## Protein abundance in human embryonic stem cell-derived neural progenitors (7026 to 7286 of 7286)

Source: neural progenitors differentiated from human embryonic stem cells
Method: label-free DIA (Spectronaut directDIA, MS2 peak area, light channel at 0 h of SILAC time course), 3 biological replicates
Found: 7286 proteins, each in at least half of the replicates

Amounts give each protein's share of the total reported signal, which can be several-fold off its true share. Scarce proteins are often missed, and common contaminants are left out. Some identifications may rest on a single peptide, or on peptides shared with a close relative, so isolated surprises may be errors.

| rank | gene name | share (ppm) | seen in |
| --- | --- | --- | --- |
| 7026 | CCDC82 | 3.2 | 3/3 |
| 7027 | NHS | 3.2 | 3/3 |
| 7028 | NBR1 | 3.2 | 3/3 |
| 7029 | THY1 | 3.2 | 3/3 |
| 7030 | ENPP4 | 3.2 | 3/3 |
| 7031 | OXNAD1 | 3.2 | 3/3 |
| 7032 | AKTIP | 3.2 | 3/3 |
| 7033 | MT-CO3 | 3.2 | 3/3 |
| 7034 | BCL2L11 | 3.2 | 3/3 |
| 7035 | TCEAL7 | 3.2 | 3/3 |
| 7036 | NR2C2 | 3.2 | 3/3 |
| 7037 | CENPO | 3.2 | 3/3 |
| 7038 | GRK6 | 3.2 | 3/3 |
| 7039 | ARNT | 3.1 | 3/3 |
| 7040 | JMJD7 | 3.1 | 3/3 |
| 7041 | PUS7L | 3.1 | 3/3 |
| 7042 | KMT2D | 3.1 | 3/3 |
| 7043 | SSX2IP | 3.1 | 2/3 |
| 7044 | C1orf43 | 3.1 | 3/3 |
| 7045 | BBS1 | 3.1 | 3/3 |
| 7046 | ZNF689 | 3.1 | 3/3 |
| 7047 | DOP1B | 3.1 | 3/3 |
| 7048 | ARRDC1 | 3.1 | 3/3 |
| 7049 | FBXO11 | 3.1 | 3/3 |
| 7050 | TEDC2 | 3.1 | 3/3 |
| 7051 | TCEAL1 | 3.1 | 3/3 |
| 7052 | FAM98C | 3.1 | 3/3 |
| 7053 | HSPBAP1 | 3.1 | 3/3 |
| 7054 | ZNF865 | 3.1 | 3/3 |
| 7055 | TBC1D1 | 3.1 | 3/3 |
| 7056 | B4GALT4 | 3.1 | 3/3 |
| 7057 | SLC25A17 | 3.1 | 3/3 |
| 7058 | SPA17 | 3 | 3/3 |
| 7059 | STK11 | 3 | 3/3 |
| 7060 | ABRAXAS1 | 3 | 3/3 |
| 7061 | ARHGEF17 | 3 | 3/3 |
| 7062 | SASS6 | 3 | 3/3 |
| 7063 | HSPB8 | 3 | 3/3 |
| 7064 | CXXC5 | 3 | 3/3 |
| 7065 | HDHD3 | 3 | 3/3 |
| 7066 | ST8SIA2 | 3 | 3/3 |
| 7067 | SLC25A14 | 3 | 3/3 |
| 7068 | ADSS1 | 3 | 3/3 |
| 7069 | MLF1 | 3 | 3/3 |
| 7070 | ABHD4 | 3 | 3/3 |
| 7071 | RFX7 | 2.9 | 3/3 |
| 7072 | BBS4 | 2.9 | 3/3 |
| 7073 | ERCC5 | 2.9 | 3/3 |
| 7074 | NLGN4X/NLGN4Y | 2.9 | 3/3 |
| 7075 | SUCO | 2.9 | 2/3 |
| 7076 | KIF24 | 2.9 | 3/3 |
| 7077 | ULK1 | 2.9 | 3/3 |
| 7078 | ANKRD10 | 2.9 | 3/3 |
| 7079 | C9orf72 | 2.9 | 3/3 |
| 7080 | HPS3 | 2.9 | 3/3 |
| 7081 | PIP4P2 | 2.8 | 3/3 |
| 7082 | PLEKHG4B | 2.8 | 3/3 |
| 7083 | REXO1 | 2.8 | 3/3 |
| 7084 | PEDS1 | 2.8 | 3/3 |
| 7085 | FAT3 | 2.8 | 3/3 |
| 7086 | TOM1L2 | 2.8 | 3/3 |
| 7087 | NAGLU | 2.8 | 3/3 |
| 7088 | CYTH1 | 2.8 | 2/3 |
| 7089 | MYH14 | 2.8 | 3/3 |
| 7090 | AMOTL2 | 2.8 | 3/3 |
| 7091 | UVSSA | 2.8 | 3/3 |
| 7092 | TMEM63A | 2.8 | 3/3 |
| 7093 | DCAF12 | 2.7 | 2/3 |
| 7094 | GPRASP2 | 2.7 | 3/3 |
| 7095 | DCBLD2 | 2.7 | 3/3 |
| 7096 | B2M | 2.7 | 3/3 |
| 7097 | TPST2 | 2.7 | 3/3 |
| 7098 | RTTN | 2.7 | 3/3 |
| 7099 | RND2 | 2.7 | 3/3 |
| 7100 | HIGD2A | 2.7 | 3/3 |
| 7101 | RAB38 | 2.7 | 3/3 |
| 7102 | HPCAL4 | 2.7 | 3/3 |
| 7103 | DVL1/DVL1P1 | 2.7 | 3/3 |
| 7104 | SLC22A17 | 2.7 | 2/3 |
| 7105 | LRR1 | 2.7 | 3/3 |
| 7106 | RIN1 | 2.7 | 3/3 |
| 7107 | PLSCR1 | 2.7 | 3/3 |
| 7108 | CNNM2 | 2.7 | 3/3 |
| 7109 | IFT80 | 2.6 | 3/3 |
| 7110 | LARGE1 | 2.6 | 3/3 |
| 7111 | CALCOCO1 | 2.6 | 3/3 |
| 7112 | SLIT2 | 2.6 | 3/3 |
| 7113 | ZRSR2P1/ZRSR2 | 2.6 | 3/3 |
| 7114 | KANSL2 | 2.6 | 3/3 |
| 7115 | SIPA1L2 | 2.6 | 3/3 |
| 7116 | FKBPL | 2.6 | 3/3 |
| 7117 | FAS | 2.6 | 3/3 |
| 7118 | ETFRF1 | 2.6 | 3/3 |
| 7119 | TMEM59 | 2.6 | 2/3 |
| 7120 | LRP6 | 2.6 | 3/3 |
| 7121 | AP5B1 | 2.6 | 3/3 |
| 7122 | SLC36A1 | 2.5 | 3/3 |
| 7123 | UMAD1 | 2.5 | 3/3 |
| 7124 | TMOD2 | 2.5 | 3/3 |
| 7125 | GSTT1 | 2.5 | 3/3 |
| 7126 | ADGRA3 | 2.5 | 3/3 |
| 7127 | NGRN | 2.5 | 3/3 |
| 7128 | NFX1 | 2.5 | 3/3 |
| 7129 | TNC | 2.5 | 3/3 |
| 7130 | TMCO6 | 2.4 | 3/3 |
| 7131 | CFAP418 | 2.4 | 3/3 |
| 7132 | ZDBF2 | 2.4 | 3/3 |
| 7133 | NACC2 | 2.4 | 3/3 |
| 7134 | CEP68 | 2.4 | 3/3 |
| 7135 | ARAP3 | 2.4 | 3/3 |
| 7136 | GALK2 | 2.4 | 3/3 |
| 7137 | PKMYT1 | 2.4 | 3/3 |
| 7138 | REEP2 | 2.4 | 3/3 |
| 7139 | TUT7 | 2.4 | 3/3 |
| 7140 | TYSND1 | 2.4 | 2/3 |
| 7141 | ABTB3 | 2.3 | 3/3 |
| 7142 | SYT2 | 2.3 | 2/3 |
| 7143 | NPRL3 | 2.3 | 3/3 |
| 7144 | ABCA3 | 2.3 | 3/3 |
| 7145 | RAB31 | 2.3 | 3/3 |
| 7146 | APOOL | 2.3 | 3/3 |
| 7147 | C6orf89 | 2.3 | 3/3 |
| 7148 | PKN3 | 2.2 | 3/3 |
| 7149 | ESRRG | 2.2 | 3/3 |
| 7150 | TIGD1 | 2.2 | 3/3 |
| 7151 | KIAA0513 | 2.2 | 3/3 |
| 7152 | SP4 | 2.2 | 3/3 |
| 7153 | DIRAS2 | 2.2 | 3/3 |
| 7154 | DEPDC5 | 2.2 | 3/3 |
| 7155 | OCC1 | 2.2 | 3/3 |
| 7156 | ZNF106 | 2.2 | 3/3 |
| 7157 | RNF146 | 2.2 | 3/3 |
| 7158 | GAS7 | 2.2 | 3/3 |
| 7159 | IDH3G | 2.1 | 3/3 |
| 7160 | ABHD5 | 2.1 | 3/3 |
| 7161 | CAMK1D | 2.1 | 3/3 |
| 7162 | SH3RF1 | 2.1 | 3/3 |
| 7163 | ZNF526 | 2.1 | 3/3 |
| 7164 | SCAPER | 2.1 | 3/3 |
| 7165 | ASB6 | 2.1 | 3/3 |
| 7166 | TEX2 | 2.1 | 3/3 |
| 7167 | KANK2 | 2.1 | 3/3 |
| 7168 | LRRC8D | 2.1 | 3/3 |
| 7169 | FAM221A | 2 | 3/3 |
| 7170 | SESN3 | 2 | 3/3 |
| 7171 | KIAA1586 | 2 | 3/3 |
| 7172 | NRIP1 | 2 | 3/3 |
| 7173 | ZFP1 | 2 | 3/3 |
| 7174 | LZTR1 | 2 | 3/3 |
| 7175 | TMEM219 | 2 | 2/3 |
| 7176 | CEP63 | 2 | 3/3 |
| 7177 | ZNF708 | 2 | 3/3 |
| 7178 | ZFP37 | 2 | 3/3 |
| 7179 | BCOR | 1.9 | 3/3 |
| 7180 | TMEM132E | 1.9 | 3/3 |
| 7181 | KIF13A | 1.9 | 3/3 |
| 7182 | OSTF1 | 1.9 | 3/3 |
| 7183 | SPHK2 | 1.9 | 3/3 |
| 7184 | SLCO3A1 | 1.9 | 3/3 |
| 7185 | CBARP | 1.9 | 3/3 |
| 7186 | MED9 | 1.9 | 3/3 |
| 7187 | DENND4A | 1.9 | 3/3 |
| 7188 | PTPMT1 | 1.9 | 3/3 |
| 7189 | ANKRD50 | 1.9 | 3/3 |
| 7190 | BMP1 | 1.9 | 3/3 |
| 7191 | LIN9 | 1.8 | 3/3 |
| 7192 | PJA1 | 1.8 | 3/3 |
| 7193 | RASSF4 | 1.8 | 2/3 |
| 7194 | ZNF195 | 1.8 | 3/3 |
| 7195 | MTURN | 1.8 | 3/3 |
| 7196 | EBF2 | 1.8 | 3/3 |
| 7197 | SYNJ1 | 1.8 | 3/3 |
| 7198 | SLC6A6 | 1.8 | 3/3 |
| 7199 | LRRC1 | 1.7 | 3/3 |
| 7200 | KDM4D | 1.7 | 3/3 |
| 7201 | TRMT10A | 1.7 | 3/3 |
| 7202 | HOOK2 | 1.7 | 3/3 |
| 7203 | TACC1 | 1.7 | 3/3 |
| 7204 | ARMCX4 | 1.7 | 3/3 |
| 7205 | PIGM | 1.7 | 3/3 |
| 7206 | TRAK1 | 1.7 | 3/3 |
| 7207 | CHD6 | 1.7 | 3/3 |
| 7208 | KPNA5 | 1.7 | 3/3 |
| 7209 | CCND2 | 1.6 | 3/3 |
| 7210 | FIRRM | 1.6 | 3/3 |
| 7211 | CEP112 | 1.6 | 3/3 |
| 7212 | RARA | 1.6 | 3/3 |
| 7213 | CCDC14 | 1.6 | 3/3 |
| 7214 | COA1 | 1.6 | 3/3 |
| 7215 | TECPR1 | 1.6 | 3/3 |
| 7216 | LPAR2 | 1.5 | 3/3 |
| 7217 | PKIB | 1.5 | 3/3 |
| 7218 | ACSF2 | 1.5 | 2/3 |
| 7219 | LCOR | 1.5 | 3/3 |
| 7220 | KLHL9 | 1.5 | 3/3 |
| 7221 | ADGRG1 | 1.5 | 3/3 |
| 7222 | SLC35A1 | 1.5 | 3/3 |
| 7223 | BBS9 | 1.5 | 3/3 |
| 7224 | ITGB3BP | 1.5 | 3/3 |
| 7225 | FARP2 | 1.5 | 3/3 |
| 7226 | FOXJ3 | 1.5 | 3/3 |
| 7227 | AREL1 | 1.5 | 3/3 |
| 7228 | ABHD6 | 1.4 | 3/3 |
| 7229 | RLIM | 1.4 | 3/3 |
| 7230 | MOCS1 | 1.4 | 3/3 |
| 7231 | VANGL1 | 1.3 | 3/3 |
| 7232 | MPP7 | 1.3 | 3/3 |
| 7233 | SLC38A2 | 1.3 | 3/3 |
| 7234 | TRO | 1.3 | 3/3 |
| 7235 | SPIDR | 1.3 | 3/3 |
| 7236 | UBA52 | 1.3 | 3/3 |
| 7237 | GALNT17 | 1.3 | 3/3 |
| 7238 | SENP2 | 1.3 | 3/3 |
| 7239 | TBC1D2B | 1.3 | 3/3 |
| 7240 | ZNF773 | 1.3 | 3/3 |
| 7241 | INO80B | 1.2 | 3/3 |
| 7242 | UBE2E1 | 1.2 | 3/3 |
| 7243 | PDE4DIP | 1.2 | 3/3 |
| 7244 | MTFR1 | 1.2 | 3/3 |
| 7245 | ATF6B | 1.2 | 2/3 |
| 7246 | SNX14 | 1.2 | 3/3 |
| 7247 | NR3C1 | 1.1 | 3/3 |
| 7248 | FRMD4A | 1.1 | 2/3 |
| 7249 | DTD2 | 1.1 | 3/3 |
| 7250 | TNRC6A | 1.1 | 3/3 |
| 7251 | RPS6KB2 | 1.1 | 3/3 |
| 7252 | TBC1D7 | 1.1 | 3/3 |
| 7253 | C1orf21 | 1.1 | 3/3 |
| 7254 | ROBO1 | 1 | 3/3 |
| 7255 | CIB1 | 1 | 3/3 |
| 7256 | ENOX2 | 1 | 3/3 |
| 7257 | TMEM135 | 1 | 3/3 |
| 7258 | YAE1 | 0.99 | 3/3 |
| 7259 | ITFG2 | 0.97 | 3/3 |
| 7260 | TRIM13 | 0.97 | 3/3 |
| 7261 | ALK | 0.95 | 3/3 |
| 7262 | AMD1 | 0.93 | 3/3 |
| 7263 | EOGT | 0.9 | 3/3 |
| 7264 | SEPTIN5 | 0.88 | 2/3 |
| 7265 | IRAK1 | 0.87 | 3/3 |
| 7266 | CEP290 | 0.87 | 3/3 |
| 7267 | FSD1L | 0.87 | 3/3 |
| 7268 | VOPP1 | 0.86 | 3/3 |
| 7269 | SULT1A1/SULT1A2 | 0.83 | 3/3 |
| 7270 | JRKL | 0.73 | 2/3 |
| 7271 | EXO1 | 0.71 | 3/3 |
| 7272 | FAM89A | 0.67 | 3/3 |
| 7273 | ZSWIM9 | 0.67 | 2/3 |
| 7274 | TTC12 | 0.66 | 3/3 |
| 7275 | PTPRE | 0.63 | 3/3 |
| 7276 | ZNF302 | 0.63 | 3/3 |
| 7277 | CSNK1G3 | 0.49 | 2/3 |
| 7278 | TOR4A | 0.46 | 3/3 |
| 7279 | MTERF4 | 0.42 | 3/3 |
| 7280 | EPHB1 | 0.41 | 3/3 |
| 7281 | CNTN3 | 0.31 | 3/3 |
| 7282 | ZBTB17 | 0.31 | 2/3 |
| 7283 | TFE3 | 0.28 | 2/3 |
| 7284 | MSANTD3 | 0.18 | 3/3 |
| 7285 | HOXA4 | 0.17 | 3/3 |
| 7286 | MLLT3 | 0.16 | 3/3 |